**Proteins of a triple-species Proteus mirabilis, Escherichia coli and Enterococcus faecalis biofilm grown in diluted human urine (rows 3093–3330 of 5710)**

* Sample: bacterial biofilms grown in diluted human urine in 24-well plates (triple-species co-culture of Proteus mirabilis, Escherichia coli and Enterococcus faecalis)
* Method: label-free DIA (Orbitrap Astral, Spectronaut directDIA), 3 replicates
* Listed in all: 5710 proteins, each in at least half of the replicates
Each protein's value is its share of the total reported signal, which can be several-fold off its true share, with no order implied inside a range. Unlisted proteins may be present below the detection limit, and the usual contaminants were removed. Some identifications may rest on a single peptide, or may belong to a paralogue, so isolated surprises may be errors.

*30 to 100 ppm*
* cobB – NAD-dependent protein deacylase from Escherichia coli
* ghrA – Glyoxylate/hydroxypyruvate reductase A from Escherichia coli
* rlmN – Dual-specificity RNA methyltransferase RlmN from Escherichia coli
* trpA – Tryptophan synthase alpha chain from Proteus mirabilis
* tusD – Sulfurtransferase TusD from Proteus mirabilis
* WP_000019588.1 – carboxy-S-adenosyl-L-methionine synthase CmoA
* WP_000041976.1 – small ribosomal subunit biogenesis GTPase RsgA
* WP_000079112.1 – 23S rRNA pseudouridine(1911/1915/1917) synthase RluD
* WP_000098025.1 – PTS galactosamine transporter subunit IIB
* WP_000138034.1 – mischarged aminoacyl-tRNA deacylase
* WP_000216279.1
* WP_000246833.1 – YraN family protein
* WP_000279525.1 – cellulose biosynthesis protein BcsQ
* WP_000412405.1
* WP_000461633.1 – undecaprenyl-phosphate 4-deoxy-4-formamido-L-arabinose transferase
* WP_000487248.1 – fused PTS fructose transporter subunit IIA/HPr protein
* WP_000560983.1 – D-aminoacyl-tRNA deacylase
* WP_000772452.1 – phosphodiesterase
* WP_000826132.1 – DUF2756 family protein
* WP_000906193.1 – peroxide stress protein YaaA
* WP_000986038.1 – holo-ACP synthase
* WP_000999850.1 – hypothetical protein
* WP_001174963.1 – multidrug efflux MATE transporter MdtK
* WP_001215879.1 – two-component system QseEF-associated lipoprotein QseG
* WP_001252367.1 – outer membrane assembly protein AsmA
* WP_001305252.1 – 4-aminobutyrate--2-oxoglutarate transaminase
* WP_001327153.1 – phage shock protein operon transcriptional activator
* WP_001589054.1 – phage repressor protein CI
* WP_002355211.1 – cation:proton antiporter
* WP_002356444.1 – hypothetical protein
* WP_002356484.1 – GTP pyrophosphokinase family protein
* WP_002357408.1 – RluA family pseudouridine synthase
* WP_002358140.1 – multidrug efflux MFS transporter EmeA
* WP_002359883.1 – GH92 family glycosyl hydrolase
* WP_002388977.1 – glycine betaine/L-proline ABC transporter ATP-binding protein
* WP_004243072.1 – YciC family protein
* WP_004243897.1 – anti-sigma-E factor RseA
* WP_004245447.1 – methionine ABC transporter permease MetI
* WP_004245494.1 – flap endonuclease Xni
* WP_004245551.1 – 1-acylglycerol-3-phosphate O-acyltransferase
* WP_004245898.1 – alanine racemase
* WP_004246224.1 – YjaA family stress response protein
* WP_004246394.1 – hypothetical protein
* WP_004247023.1 – class I SAM-dependent methyltransferase
* WP_004247912.1 – ParB/RepB/Spo0J family partition protein
* WP_004248274.1 – hypothetical protein
* WP_004249004.1 – phosphate regulon transcriptional regulator PhoB
* WP_004249083.1 – nitrogen regulation protein NR(II)
* WP_012367486.1
* WP_012367567.1
* WP_012367637.1 – Arc family DNA-binding protein
* WP_012367650.1 – fimbria/pilus periplasmic chaperone
* WP_012367695.1 – YbjN domain-containing protein
* WP_012367870.1
* WP_012367998.1 – NAD(P)H-hydrate dehydratase
* WP_012368073.1 – PhzF family phenazine biosynthesis protein
* WP_012368099.1 – isochorismate synthase
* WP_012368396.1 – 3'-5' exonuclease
* WP_012368465.1 – SGNH family hydrolase
* zraP – Signaling pathway modulator ZraP from Escherichia coli

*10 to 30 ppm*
* apaH – Bis(5'-nucleosyl)-tetraphosphatase, symmetrical from Proteus mirabilis
* caiD – Carnitinyl-CoA dehydratase from Proteus mirabilis
* dapF – Diaminopimelate epimerase from Escherichia coli
* fadB – Fatty acid oxidation complex subunit alpha from Escherichia coli
* feoB – Fe(2+) transporter FeoB from Escherichia coli
* lgt – Phosphatidylglycerol--prolipoprotein diacylglyceryl transferase from Proteus mirabilis
* malK – Maltose/maltodextrin import ATP-binding protein MalK from Escherichia coli
* menC – o-succinylbenzoate synthase from Proteus mirabilis
* nfi – Endonuclease V from Proteus mirabilis
* norV – Anaerobic nitric oxide reductase flavorubredoxin from Escherichia coli
* nudL – Uncharacterized Nudix hydrolase NudL from Escherichia coli
* nuoK – NADH-quinone oxidoreductase subunit K from Proteus mirabilis
* PMI1258 – UPF0178 protein PMI1258 from Proteus mirabilis
* purH – Bifunctional purine biosynthesis protein PurH from Escherichia coli
* rbsD – D-ribose pyranase from Escherichia coli
* rsmA – Ribosomal RNA small subunit methyltransferase A from Enterococcus faecalis
* uspC – Universal stress protein C from Escherichia coli
* WP_000018671.1 – 23S rRNA (guanine(1835)-N(2))-methyltransferase RlmG
* WP_000027720.1 – formate dehydrogenase accessory protein FdhE
* WP_000030016.1 – 3-deoxy-manno-octulosonate-8-phosphatase KdsC
* WP_000068457.1 – dihydroneopterin triphosphate 2'-epimerase
* WP_000084467.1 – rRNA maturation RNase YbeY
* WP_000085269.1 – site-specific integrase
* WP_000092909.1 – cadaverine/lysine antiporter
* WP_000093619.1 – N-ethylmaleimide reductase
* WP_000096086.1 – YqjK-like family protein
* WP_000116098.1 – oxygen-independent coproporphyrinogen III oxidase
* WP_000129526.1 – bifunctional ADP-dependent NAD(P)H-hydrate dehydratase/NAD(P)H-hydrate epimerase
* WP_000132231.1 – nicotinamide-nucleotide amidase
* WP_000139678.1 – lipid-A-disaccharide synthase
* WP_000156504.1 – Lon protease family protein
* WP_000184613.1 – 3-demethoxyubiquinol 3-hydroxylase
* WP_000195274.1 – DNA topoisomerase IV subunit B
* WP_000224573.1 – UMP kinase
* WP_000258233.1 – ArsC family reductase
* WP_000263355.1 – succinate dehydrogenase cytochrome b556 subunit
* WP_000339804.1 – 4-hydroxy-3-polyprenylbenzoate decarboxylase
* WP_000442860.1 – glutathionylspermidine synthase family protein
* WP_000476093.1 – phosphatase NudJ
* WP_000477225.1 – peptidylprolyl isomerase A
* WP_000535977.1 – guanosine-5'-triphosphate,3'-diphosphate diphosphatase
* WP_000579529.1 – capsular polysaccharide biosynthesis protein
* WP_000631388.1 – glutamate/aspartate ABC transporter ATP-binding protein GltL
* WP_000656349.1 – phosphotriesterase
* WP_000668687.1 – tRNA uracil 4-sulfurtransferase ThiI
* WP_000691382.1 – Trk system potassium transporter TrkA
* WP_000737290.1 – porin OmpD
* WP_000742375.1 – class I SAM-dependent methyltransferase
* WP_000756575.1 – arginine ABC transporter substrate-binding protein ArtI
* WP_000767329.1 – bifunctional riboflavin kinase/FAD synthetase
* WP_000779409.1 – lipoprotein NlpA
* WP_000815579.1 – 5-(carboxyamino)imidazole ribonucleotide synthase
* WP_000819026.1
* WP_000829253.1 – molybdopterin-synthase adenylyltransferase MoeB
* WP_000866670.1 – UDP-N-acetylglucosamine 2-epimerase (non-hydrolyzing)
* WP_000919226.1 – dethiobiotin synthase
* WP_000921605.1 – nicotinamide mononucleotide deamidase-related protein YfaY
* WP_000934920.1 – archaetidylserine decarboxylase
* WP_000966628.1 – TonB-dependent receptor
* WP_000973448.1 – transcriptional regulator BolA
* WP_001029698.1 – DNA repair protein RadA
* WP_001042003.1 – permease-like cell division protein FtsX
* WP_001047339.1
* WP_001052123.1 – two-component system sensor histidine kinase PmrB
* WP_001053178.1 – YqgE/AlgH family protein
* WP_001056618.1 – NADH-quinone oxidoreductase subunit L
* WP_001132964.1 – phosphoserine phosphatase
* WP_001135068.1 – bifunctional nicotinamidase/pyrazinamidase
* WP_001135168.1 – carboxylating nicotinate-nucleotide diphosphorylase
* WP_001140652.1 – 3-isopropylmalate dehydratase large subunit
* WP_001185734.1 – copper homeostasis protein CutC
* WP_001199293.1
* WP_001270554.1 – DUF1176 domain-containing protein
* WP_001275702.1 – preprotein translocase subunit SecE
* WP_001279773.1 – putative transporter
* WP_001282503.1 – oxidoreductase
* WP_001295364.1 – RNA polymerase sigma factor RpoE
* WP_001295905.1 – arginine ABC transporter substrate-binding protein ArtJ
* WP_001296056.1 – YdcH family protein
* WP_001297640.1
* WP_001298457.1 – trehalose-phosphatase
* WP_001304525.1
* WP_001304765.1 – tRNA uridine 5-oxyacetic acid(34) methyltransferase CmoM
* WP_001304987.1 – AsmA family protein
* WP_001305064.1 – nitrogen regulation protein NR(I)
* WP_001361478.1 – D-allose transporter substrate-binding protein
* WP_001374875.1 – isovaleryl-CoA dehydrogenase
* WP_001443185.1 – DUF3748 domain-containing protein
* WP_001468193.1
* WP_002354729.1 – hypothetical protein
* WP_002355262.1 – AI-2E family transporter
* WP_002355453.1 – tyrosine-tyramine antiporter
* WP_002356757.1 – RNA methyltransferase
* WP_002357300.1 – phosphate ABC transporter permease PstA
* WP_002357422.1 – glycoside hydrolase family 125 protein
* WP_002358680.1 – fructose PTS transporter subunit IIA
* WP_002362260.1
* WP_002364822.1 – DNA repair exonuclease
* WP_002386618.1 – metallophosphoesterase
* WP_002387080.1 – transcriptional repressor
* WP_002389260.1 – cell wall glycolipid biosynthesis glucosyltransferase BgsB
* WP_002392676.1 – PepSY domain-containing protein
* WP_002394413.1 – hypothetical protein
* WP_002413491.1
* WP_002413618.1
* WP_002413679.1
* WP_004242762.1 – lauroyl-Kdo(2)-lipid IV(A) myristoyltransferase
* WP_004242786.1 – fumarylacetoacetate hydrolase family protein
* WP_004242792.1 – helix-turn-helix domain-containing protein
* WP_004242997.1 – ROK family protein
* WP_004243031.1 – lipopolysaccharide assembly protein LapA domain-containing protein
* WP_004243052.1 – cob(I)yrinic acid a,c-diamide adenosyltransferase
* WP_004243109.1 – putrescine export ABC transporter ATP-binding protein SapD
* WP_004243194.1 – endonuclease
* WP_004243438.1 – exopolyphosphatase
* WP_004243449.1 – two-component system response regulator BaeR
* WP_004243464.1 – branched-chain amino acid transport system II carrier protein
* WP_004243731.1 – colicin V production protein
* WP_004243864.1 – hypothetical protein
* WP_004244117.1 – cell division protein FtsW
* WP_004244274.1 – inosine/guanosine kinase
* WP_004244503.1 – YbfB/YjiJ family MFS transporter
* WP_004244558.1 – ATP-dependent Clp protease adapter ClpS
* WP_004244577.1 – formate transporter FocA
* WP_004244619.1 – type VI secretion system lipoprotein TssJ
* WP_004244682.1 – macrodomain Ter protein MatP
* WP_004244830.1 – radical SAM family heme chaperone HemW
* WP_004245690.1 – hydrogenase 4 subunit F
* WP_004245879.1 – fimbria/pilus periplasmic chaperone
* WP_004245908.1 – diacylglycerol kinase
* WP_004246051.1 – peptidoglycan DD-transpeptidase MrdA
* WP_004246116.1 – Sec-independent protein translocase subunit TatC
* WP_004246124.1 – DedA family protein
* WP_004246148.1 – deoxyribose-phosphate aldolase
* WP_004246392.1 – DUF3100 domain-containing protein
* WP_004246678.1 – MurR/RpiR family transcriptional regulator
* WP_004246709.1 – TetR family transcriptional regulator
* WP_004246735.1 – hypothetical protein
* WP_004246884.1 – glutathione-regulated potassium-efflux system ancillary protein KefG
* WP_004246931.1 – type I DNA topoisomerase
* WP_004247012.1 – DNA-binding transcriptional regulator YafC
* WP_004247034.1 – type II toxin-antitoxin system HicB family antitoxin
* WP_004247404.1 – HlyC/CorC family transporter
* WP_004247610.1 – YbjC family protein
* WP_004247923.1 – hypothetical protein
* WP_004248700.1 – 7-carboxy-7-deazaguanine synthase QueE
* WP_004249471.1 – 4,5-DOPA dioxygenase extradiol
* WP_004249529.1 – YidB family protein
* WP_004249580.1 – LPS export ABC transporter permease LptF
* WP_004249600.1 – lipoprotein NlpI
* WP_004249661.1 – uroporphyrinogen-III synthase
* WP_004249867.1 – FadR/GntR family transcriptional regulator
* WP_004252744.1 – 16S rRNA (guanine(966)-N(2))-methyltransferase
* WP_011076399.1 – formate dehydrogenase-N subunit alpha
* WP_012367448.1 – lipoprotein
* WP_012367450.1
* WP_012367742.1
* WP_012367822.1 – MmcQ/YjbR family DNA-binding protein
* WP_012367837.1 – NlpC/P60 family protein
* WP_012367873.1 – hypothetical protein
* WP_012367917.1 – VOC family protein
* WP_012367983.1 – hotdog fold thioesterase
* WP_012368009.1
* WP_012368133.1 – two-component system QseEF-associated lipoprotein QseG
* WP_012368135.1 – membrane-bound lytic murein transglycosylase MltF
* WP_012368173.1 – DinI-like family protein
* WP_012368449.1 – DNA repair ATPase
* WP_012368511.1 – peptidylprolyl isomerase
* WP_012368590.1 – NAD(P)/FAD-dependent oxidoreductase
* WP_012368656.1 – polysaccharide deacetylase family protein
* WP_012368740.1
* WP_012368817.1
* WP_012368898.1 – DNA distortion polypeptide 3
* WP_017628616.1 – DUF2058 domain-containing protein
* WP_041707101.1
* WP_041707112.1 – type II toxin-antitoxin system HigB family toxin
* WP_223304294.1 – ATP-grasp fold amidoligase family protein
* ybdK – Putative glutamate--cysteine ligase 2 from Escherichia coli